MIND1 – Septum site-determining protein minD homolog, chloroplastic, Arabidopsis thaliana [Q9MBA2]

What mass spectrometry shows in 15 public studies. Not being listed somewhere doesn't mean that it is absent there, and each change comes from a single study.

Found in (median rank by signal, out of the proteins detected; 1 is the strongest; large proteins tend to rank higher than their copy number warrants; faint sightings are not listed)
- rosette | no. 1700 of 4600 (2 studies, 1600 to 1800)
- seedling | no. 2400 of 5400 (7 studies, 810 to 3000)
- seed | no. 3500 of 7800 (1 study)
- whole plant | no. 4200 of 7700 (2 studies, 3300 to 5100)

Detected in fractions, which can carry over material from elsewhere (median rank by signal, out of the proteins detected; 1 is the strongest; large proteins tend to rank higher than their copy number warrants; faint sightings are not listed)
- seed, polysomes | no. 1900 of 6400 (1 study)

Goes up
- whole seedlings of Arabidopsis thaliana Col-0 grown 3 days in the dark; 24 h white light vs 0 h (etiolated): 8.6x (n=3)
- whole seedlings of Arabidopsis thaliana Col-0 grown 3 days in the dark; 48 h white light vs 0 h (etiolated): 12x (n=3)
- whole seedlings of Arabidopsis thaliana Col-0 grown 3 days in the dark; 96 h white light vs 0 h (etiolated): 17x (n=3)

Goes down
- seeds of Arabidopsis thaliana accession Cvi-0 vs seeds of Arabidopsis thaliana accession Col-0; Cvi-0 vs Col-0, imbibed seeds, monosomal fraction: 2.2x (n=3)
- Arabidopsis thaliana Col-0 plants; nitrogen starvation vs control with nitrogen: 1.5x (n=4)
- Arabidopsis thaliana plants; carbon starvation vs control with carbon, in atg5 knockout: 1.7x (n=4)
- Arabidopsis thaliana plants; nitrogen starvation vs control with nitrogen, in atg5 knockout: 2.1x (n=4)
- Arabidopsis thaliana plants; carbon starvation vs control with carbon, in atg7 knockout: 1.5x (n=4); this study has 3 more such comparisons

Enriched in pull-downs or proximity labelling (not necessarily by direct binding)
- streptavidin pull-downs from biotin-treated Arabidopsis thaliana seedlings expressing TurboID fusions; RSB-TurboID pull-down vs YFP-TurboID control: quantified only in RSB-TD (n=3)